Gallus gallus SLC1A3 – Amino acid transporter

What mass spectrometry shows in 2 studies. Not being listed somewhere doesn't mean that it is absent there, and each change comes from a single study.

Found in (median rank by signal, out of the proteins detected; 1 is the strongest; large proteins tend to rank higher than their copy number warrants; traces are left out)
brain | no. 510 of 6300 (1 study)

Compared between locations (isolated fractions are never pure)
migrasomes (collagen) vs cell body — Gallus gallus embryo cells — 4× higher (n=3)
migrasomes (trypsin) vs cell body — Gallus gallus embryo cells — 6.2× higher (n=2)